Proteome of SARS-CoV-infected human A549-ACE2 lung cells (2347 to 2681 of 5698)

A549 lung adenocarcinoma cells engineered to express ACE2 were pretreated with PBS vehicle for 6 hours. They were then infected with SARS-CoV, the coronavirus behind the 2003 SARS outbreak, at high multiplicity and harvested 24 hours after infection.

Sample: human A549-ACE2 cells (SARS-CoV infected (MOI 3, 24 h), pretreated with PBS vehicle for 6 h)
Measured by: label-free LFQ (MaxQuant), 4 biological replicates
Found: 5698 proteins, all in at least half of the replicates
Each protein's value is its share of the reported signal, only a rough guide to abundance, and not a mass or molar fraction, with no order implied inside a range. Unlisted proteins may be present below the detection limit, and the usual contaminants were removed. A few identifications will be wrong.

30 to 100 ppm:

ACAD11
ACAD9
ACBD5
ACSL4
ADAM9
AK6
AKAP8
AKT2
ALDH3B1
ANAPC1
ANO6
ARFIP1
ARGLU1
ARIH1
ARMT1
ASB9
ATP6V0A1
ATP6V1C1
ATP6V1G1
ATP6V1H
ATXN2
BET1
BIRC6
BMS1
BNIP1
BOLA3
BRCC3
BROX
BUD23
BUD31
C11orf54
C2CD3
CAB39
CCDC12
CCDC158
CCDC22
CCDC51
CCS
CD46
CDC42BPB
CDH1
CETN2
CFDP1
CHCHD6
CHMP1A
CHMP2A
CIRBP
CISD2
CKS2
CLN3
CLPTM1L
CMC2
CNOT1
CNOT3
CNOT9
COMMD3
COMMD9
COPG2
CRTAP
CTR9
CTSC
CUL3
CUL4B
DCAF13
DCPS
DDAH2
DDB2
DDX52
DEGS1
DHX36
DIDO1
DIMT1
DNAAF5
DNAJC2
DOHH
DPM3
DPY19L1
DTX2
DUSP12
DUSP23
EBNA1BP2
ECI2
EIF1AD
EIF2B1
ERAL1
ERLIN1
ERMP1
ESF1
EXOSC4
FAHD2A/FAHD2B
FASTKD2
FCHO2
FECH
FERMT2
FHL2
FLYWCH2
FXR2
GALNT7
GATM
GEMIN4
GEMIN6
GEMIN7
GINS2
GJA1
GMPPA
GMPPB
GNAI3
GOLGA2
GOLGB1
GOLM1
GPAA1
GPATCH4
GPKOW
GPX8
GTF2E1
GTF2F1
GTF2F2
HDDC3
HERC2
HGD
HIBCH
HLTF
HMBS
HNRNPLL
HRAS
HSPA14
IBTK
IDH3G
IFNGR1
IFT122
IGF2BP2
ILVBL
IRF3
ITGB4
ITPR3
JAK1
KDSR
KIF21A
KNOP1
LAMC1
LBR
LEMD2
LIMD1
LIMS1
LPCAT1
LRBA
LRPAP1
LSM2
LSM3
LUC7L
MACF1
MAIP1
MARCHF5
MARK2
MBOAT7
MIPEP
MMAB
MPI
MRM1
MRPL16
MRPL24
MRPL30
MRPL42
MRPL45
MRPL48
MRPL50
MRPS17
MRPS34
MSI2
MTR
MYEF2
NAA20
NAE1
NDUFA2
NDUFAF2
NDUFAF4
NDUFB7
NECTIN2
NEK9
NGDN
NHP2
NIT1
NOL11
NOL3
NOL6
NOL7
NOP10
NOSIP
NQO2
NRBP1
NTMT1
NUDT1
NUDT9
NUP107
NUP153
NUP160
NUP54
NUP88
NXN
ORC3
OS9
OSTC
OXSR1
P4HA2
PAAF1
PAPSS1
PBDC1
PCID2
PCK2
PCM1
PCYT1A
PDLIM7
PHAX
PIK3C3
PIP4P1
PLOD1
POLG
POLR1A
POLR1D
POLR2I
POMP
PPM1B
PPP1R7
PPP2R5D
PRKCA
PUM2
PWP2
PYCR2
QNG1
QRICH1
QSOX2
QTRT2
RABIF
RAP1GAP
RAP1GDS1
RAPH1
RAVER1
RBM17
RBM27
RBM47
RBPMS
RBX1
RFC4
RFK
RGS10
RHOT2
RHPN2
RNF40
RPAP3
RRM2
RRP1B
RRP9
SDHB
SEC22B
SEC24B
SEL1L
SEPTIN8
SERF2
SERINC1
SERPINB9
SH2D4A
SH3GL1
SH3GLB2
SLC16A6
SLC1A4
SLC20A1
SLC27A2
SLC35A2
SLC35A4
SLC39A7
SLC49A4
SLC4A1AP
SLC4A7
SLC7A6
SMARCD2
SNX27
SPECC1
SRA1
SRP19
SRPK1
SSR3
SSU72
STK24
STRBP
SULT2B1
SUMF2
SUPT6H
SUSD2
SVIL
SZRD1
TAP2
TASOR2
TBL3
TCEAL4
TEX10
TGOLN2
THEM6
THOC2
THOC3
THOC5
TIMMDC1
TM9SF4
TMBIM1
TMT1B
TMX4
TNFRSF10A
TOP2B
TPBG
TPX2
TRMT1L
TRMT61A
TSG101
TSSC4
TXNDC9
UBA5
UBASH3B
UBE2G1
USP10
UTP15
UXS1
VPS25
VPS35L
WASF2
WASHC5
WASL
WDR82
WNK1
XPNPEP1
XPO5
XYLB
YAP1
YES1
YTHDF2
ZNF326
ZNF638